Title: Mus musculus Rap2a, Ras-related protein Rap-2a [Q80ZJ1]

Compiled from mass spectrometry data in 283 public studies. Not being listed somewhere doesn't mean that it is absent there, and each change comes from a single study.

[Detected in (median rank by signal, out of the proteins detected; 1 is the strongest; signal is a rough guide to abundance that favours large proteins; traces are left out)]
kidney glomerulus [rank 720 of 8800 (1 study)]
dentate gyrus [rank 570 of 4700 (1 study)]
brainstem [rank 830 of 5000 (2 studies, 620 to 1000)]
ventral tegmental area [rank 690 of 3200 (1 study)]
mixed forebrain culture [rank 740 of 3300 (1 study)]
hypothalamus [rank 1000 of 6000 (7 studies, 600 to 1600)]
corpus callosum [rank 980 of 5100 (2 studies, 660 to 1300)]
primary neurons [rank 1300 of 9200 (1 study)]
cardiac outflow tract [rank 1100 of 6200 (1 study)]
frontal cortex [rank 950 of 4200 (3 studies, 210 to 2000)]
striatum [rank 1200 of 5700 (7 studies, 570 to 3600)]
motor cortex [rank 710 of 2100 (1 study)]
forebrain [rank 1400 of 7600 (1 study)]
cultured microglia [rank 1400 of 7000 (1 study)]
hippocampus [rank 1200 of 4300 (37 studies, middle half 980 to 1900)]
medial prefrontal cortex [rank 920 of 2400 (1 study)]
cerebral cortex [rank 1300 of 4800 (14 studies, middle half 1200 to 1800)]
hippocampal neurons [rank 1600 of 7300 (2 studies, 1600 to 1700)]
dorsal root ganglion [rank 1700 of 7600 (2 studies, 1100 to 2300)]
circle of Willis [rank 1200 of 4000 (1 study)]
mesangial cells [rank 1200 of 3500 (1 study)]
cortex [rank 1200 of 3400 (4 studies, 610 to 2000)]
cerebellum [rank 1600 of 5700 (8 studies, middle half 1200 to 1800)]
prefrontal cortex [rank 1700 of 6200 (3 studies, 1200 to 1700)]
cortical neurons [rank 1600 of 5500 (6 studies, 990 to 2500)]
lung [rank 1700 of 6000 (16 studies, middle half 1300 to 2200)]
hippocampal CA pyramidal cell layer [rank 1400 of 3800 (1 study)]
brain [rank 1700 of 5600 (37 studies, middle half 870 to 2100)]
dentate gyrus granule cell layer [rank 1400 of 3700 (1 study)]
tendon [rank 1400 of 3600 (1 study)]
bone marrow-derived macrophages [rank 1900 of 6200 (5 studies, 280 to 3500)]
cardiomyocytes [rank 1800 of 5500 (1 study)]
cortical cultures [rank 1600 of 4200 (1 study)]
sciatic nerve [rank 1400 of 3300 (3 studies, 990 to 2000)]
thalamus [rank 2400 of 8800 (1 study)]
spinal cord [rank 1500 of 3400 (4 studies, 840 to 1800)]
cultured hippocampal neurons [rank 1700 of 4400 (1 study)]
nucleus accumbens [rank 1000 of 1500 (3 studies, 530 to 1000)]
liver-recruited macrophages [rank 1800 of 4600 (1 study)]
pulmonary artery smooth muscle cells [rank 1300 of 2200 (1 study)]
microglia [rank 2100 of 6000 (9 studies, middle half 1100 to 2300)]
cortical neurons (Mus musculus with West Nile virus) [rank 1900 of 4800 (1 study)]
spinal cord macrophages [rank 2900 of 8400 (1 study)]
peripheral nerve [rank 1700 of 2900 (1 study)]
subcutaneous white adipose tissue [rank 2700 of 6900 (2 studies, 1300 to 4100)]
glomerular endothelial cells [rank 2100 of 4000 (1 study)]
thymus [rank 2000 of 3500 (1 study)]
T cells [rank 2900 of 7400 (1 study)]
gonadal white adipocytes [rank 2900 of 7600 (1 study)]
lung fibroblasts [rank 2800 of 7100 (1 study)]
cortical cultures (Mus musculus with Human alphaherpesvirus 1) [rank 2200 of 4100 (1 study)]
embryonic fibroblasts [rank 2800 of 6900 (8 studies, middle half 2100 to 3500)]
tenocytes [rank 2700 of 6200 (1 study)]
kidney tubules [rank 2700 of 6100 (2 studies, 2600 to 2800)]
brain endothelial cells [rank 2400 of 4900 (4 studies, 500 to 4700)]
astrocytes [rank 3100 of 6800 (2 studies, 3100 to 3200)]
cortico-hippocampal neurons [rank 2300 of 3800 (1 study)]
embryonic cerebral cortex [rank 3000 of 6200 (2 studies, 2600 to 3400)]
skeletal muscle [rank 2800 of 5300 (2 studies, 860 to 4700)]
glomerulus [rank 2500 of 4200 (3 studies, 520 to 3800)]
ML-1 cells [rank 3300 of 7000 (1 study)]
kidney [rank 3300 of 6800 (5 studies, 940 to 4900)]
thoracic aorta [rank 3700 of 7900 (1 study)]
colon [rank 4000 of 8800 (3 studies, 2300 to 4400)]
IMG microglial cells [rank 3800 of 7700 (2 studies, 2700 to 4900)]
γδT17 cells [rank 3400 of 6100 (1 study)]
Hoxb8-derived macrophages [rank 3100 of 5100 (2 studies, 2300 to 3900)]
C2C12 cells [rank 3400 of 6100 (2 studies, 2300 to 4500)]
epididymal white adipose tissue [rank 3600 of 6700 (2 studies, 3200 to 4000)]
T-cell blasts [rank 2800 of 4100 (1 study)]
pericytes [rank 3100 of 5000 (1 study)]
skin fibroblasts [rank 3300 of 5400 (1 study)]
splenic red pulp macrophages [rank 3600 of 6400 (1 study)]
fibroblasts [rank 4000 of 7900 (1 study)]
retina [rank 3500 of 6100 (5 studies, 1500 to 4400)]
liver [rank 3600 of 6100 (18 studies, middle half 2800 to 4300)]
mast cells [rank 3800 of 6600 (1 study)]
testis [rank 4500 of 8900 (2 studies, 4200 to 4700)]
liver sinusoidal endothelial cells [rank 4000 of 6500 (1 study)]
Ba/F3 cells [rank 3800 of 5700 (1 study)]
glomeruli [rank 5000 of 9700 (1 study)]
brown adipose tissue [rank 4000 of 6000 (4 studies, 3500 to 5500)]
pancreatic islets [rank 4700 of 8500 (2 studies, 4200 to 5300)]
bEnd.3 cells [rank 3900 of 5600 (1 study)]
peritoneal macrophages [rank 4300 of 6800 (1 study)]
embryo head [rank 4500 of 7400 (1 study)]
NIH-3T3 cells [rank 4300 of 6800 (1 study)]
pelvis [rank 4200 of 6100 (1 study)]
pancreas [rank 4900 of 7900 (1 study)]
spleen [rank 5000 of 8200 (4 studies, 2200 to 5600)]
visceral adipose tissue [rank 5400 of 8700 (1 study)]
subcutaneous adipose tissue [rank 5400 of 8700 (1 study)]
BV-2 cells [rank 5500 of 8100 (1 study)]

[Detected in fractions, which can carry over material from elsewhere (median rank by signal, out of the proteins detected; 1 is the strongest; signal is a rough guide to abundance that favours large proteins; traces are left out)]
B16-F10 cells, extracellular vesicles [rank 120 of 1300 (1 study)]
Melan-A cells, extracellular vesicles [rank 140 of 830 (1 study)]
striatum, extracellular vesicles [rank 160 of 790 (1 study)]
hippocampus, synaptosomes [rank 390 of 4900 (4 studies, 280 to 1200)]
T-cell blasts, exosomes [rank 390 of 3100 (1 study)]
brain, myelin [rank 320 of 1600 (1 study)]
striatum synaptosomes, synaptosomes [rank 400 of 2500 (1 study)]
brain and spinal cord, myelin [rank 560 of 4400 (1 study)]
hippocampus, synaptic membranes [rank 490 of 2900 (1 study)]
cerebral cortex, synaptosomes [rank 780 of 6400 (2 studies, 460 to 1100)]
prefrontal cortex, synaptic membranes [rank 550 of 3100 (1 study)]
striatum, synaptosomes [rank 900 of 7800 (1 study)]
hippocampus, P2 membrane fraction [rank 560 of 2900 (1 study)]
brain, synaptic vesicles [rank 590 of 3100 (1 study)]
cultured cancer cell lines, extracellular vesicles [rank 390 of 1400 (1 study)]
bone marrow-derived macrophages, phagosomes [rank 490 of 2100 (1 study)]
striatum, synaptic membranes [rank 580 of 2700 (2 studies, 560 to 590)]
brain, extracellular vesicles [rank 630 of 2900 (2 studies, 340 to 920)]
brain microvessels, microvascular fragments [rank 1100 of 9100 (1 study)]
cerebral cortex, cytosol [rank 1100 of 8200 (1 study)]
hippocampus, cytosol [rank 1200 of 7800 (1 study)]
brain, mitochondria [rank 690 of 2400 (1 study)]
brain, membranes [rank 960 of 4000 (2 studies, 710 to 1200)]
lung, extracellular vesicles [rank 950 of 3600 (1 study)]
frontal cortex, synaptosomes [rank 840 of 2800 (1 study)]
T-cell blasts, T-cell immunological synaptosomes [rank 920 of 3300 (1 study)]
cortical neuron neurites, neurites [rank 1100 of 4500 (1 study)]
cerebral cortex, synaptoneurosomes [rank 1500 of 8600 (1 study)]

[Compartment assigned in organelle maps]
plasma membrane (UniProt gives midbody and cell projection) [cortical neurons]

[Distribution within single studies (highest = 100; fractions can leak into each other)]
mesangial cells 100, glomerular endothelial cells 34, podocytes 16
brain 100, liver 17, kidney 11
lung 100, thymus 16, spleen 13
cultured microglia 100, microglia 17, BV-2 cells 5
brain 100, liver 23, kidney 21
frontal cortex 100, striatum 91, hippocampus 90, septum 78, down to cerebellum 32
fractions of 4T1 cells: blebbisomes 100, small extracellular vesicles 99, large extracellular vesicles 42, motile vesicles 13, down to 2800 g pellet 11

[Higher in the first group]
membrane fraction of bone marrow cells from INR leukemic mice co-cultured with bone marrow endothelial cells | Compound 27 Elovl1 inhibitor (7 days) vs vehicle | 1.6x (n=3)
myelin purified from brains of mice | Fa2h knockout vs wild type, at 13 months of age | 1.4x (n=3)
brain of C57BL/6J mice | 4 weeks vs 1 week of age | 2.2x (n=9)
mouse embryonic fibroblasts and early iPSC colonies during reprogramming with Yamanaka factors | CYLD-deficient vs wild-type, day 3 of reprogramming | 1.6x (n=3)
mouse embryonic stem cell-derived gastruloids | 120 h vs 0 h | quantified only in 120 h (n=3)
liver of male C57BL/6 mice | NPLC0393 vs no NPLC0393, both with CCl4 | 1.3x (n=3)
cytoplasmic fraction of livers from 3-month-old C57BL/6 mice | p62 T352A knock-in vs p62 wild type, both with hepatocyte Atg7 knockout | 2x
macrophages differentiated in culture from mouse Hoxb8 progenitors with M-CSF | LPS (100 ng/ml, 24 h) vs untrained | 2.2x (n=4)
macrophages differentiated in culture from mouse Hoxb8 progenitors with M-CSF | poly(I:C) (10 µg/ml, 24 h) vs untrained | 2x (n=4)
MutuDC dendritic cell line from mouse | CpG vs mock | 2.5x (n=3)
spleen of C57BL/6J mice | 4 weeks vs 1 week of age | 1.6x (n=10)

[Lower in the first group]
EpCAM+ colonic epithelial cells sorted from distal colon of C57BL/6 mice | wild-type C. rodentium-attached cells (6 dpi) vs uninfected | 3.7x (n=3)
EpCAM+ colonic epithelial cells sorted from distal colon of C57BL/6 mice | CRM12 C. rodentium-attached cells (6 dpi) vs uninfected | 2.7x (n=3)
immortalized adult-derived mouse microglial (IMG) cells | interleukin-4 (24 h) vs untreated, in wild type cells | 1.6x (n=3)
immortalized adult-derived mouse microglial (IMG) cells | LPS (24 h) vs untreated, in wild type cells | 1.8x (n=3)
immortalized adult-derived mouse microglial (IMG) cells | LPS (24 h) vs untreated, in Kdm5b knockout cells | 1.5x (n=3)
liver of male C57BL/6 mice | CCl4 vs olive oil control | 1.4x (n=3)
cytoplasmic fraction of livers from 3-month-old C57BL/6 mice | hepatocyte-specific Atg7 knockout vs control | 2.5x
lung of adult C57BL/6J mice | bleomycin (21 days) vs PBS, in wild type | 1.4x (n=3)

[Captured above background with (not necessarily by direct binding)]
streptavidin pull-downs of biotinylated proteins from isolated cortical blood vessels of adult mice with astrocyte-specific AAV expression | astrocyte TurboID endfoot pull-down vs tdTomato control pull-down, both PBS-injected | 2.3x (n=3)
streptavidin pull-downs of biotinylated proteins from isolated cortical blood vessels of adult mice with astrocyte-specific AAV expression | astrocyte TurboID endfoot pull-down vs tdTomato control pull-down, both LPS-injected | 2.9x (n=3)
acyl-biotin exchange pull-downs from immortalized mouse bone marrow-derived macrophages | hydroxylamine-treated vs no-hydroxylamine control, untreated cells | quantified only in untreated HA+ (n=3)
acyl-biotin exchange pull-downs from immortalized mouse bone marrow-derived macrophages | hydroxylamine-treated vs no-hydroxylamine control, LPS-stimulated cells | quantified only in LPS HA+ (n=3)
anti-HA lysosome immunoprecipitates from mouse Neuro-2a neuroblastoma cells | TMEM192-3xHA anti-HA LysoIP vs untagged background, cells without human APOE | 7.2x (n=3)
streptavidin pull-downs from striatum of adult mice with APEX2 expressed in dopaminergic neurons | APEX2 labeling vs APEX2-negative control | quantified only in Str APEX2 (n=4)

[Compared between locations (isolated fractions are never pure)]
extracellular vesicles from mouse 4T1 breast cancer cells | MoVes vs small EVs | 6.5x lower (n=3)
Mus musculus | brain capillary fraction vs whole brain lysate | 2.6x lower (n=4)
Mus musculus | isolated brain endothelial cells vs full brain tissue | 4.1x lower (n=4)
Mus musculus synaptic membranes | cerebellum vs hippocampus, males | 2.8x lower (n=4)
Mus musculus | cerebellum vs frontal cortex | 3.2x lower (n=8)
Mus musculus | cTECs vs mTECs | 1.5x lower (n=3)
Mus musculus | kidney vs brain | 9.2x lower (n=2)
Mus musculus | kidney vs brain | 4.9x lower (n=2)
Mus musculus | liver vs brain | 5.7x lower (n=2)
Mus musculus | liver vs brain | 4.4x lower (n=2)
Mus musculus | lung vs kidney | quantified only in lung (n=3)
Mus musculus nuclear extract | lung vs liver, ZT10 | 3.2x higher (n=3)
Mus musculus | mesangial cells vs endothelial cells | 2.8x higher (n=5)
Mus musculus | podocytes vs endothelial cells | 1.8x lower (n=5)
Mus musculus T-cell blasts | TIS vs parental cell lysate | 14x higher (n=3)
Mus musculus T-cell blasts | exosomes vs parental cell lysate | 78x higher (n=3)
Mus musculus T-cell blasts | TIS vs parental cell lysate | 67x higher (n=3)
Mus musculus T-cell blasts | exosomes vs parental cell lysate | 5.2x higher (n=3)
soleus muscle of mice, dissected into parts | tendon vs central muscle | 5.6x higher (n=4)
soleus muscle of mice, dissected into parts | tendon vs muscle-tendon junction | 4x higher (n=4)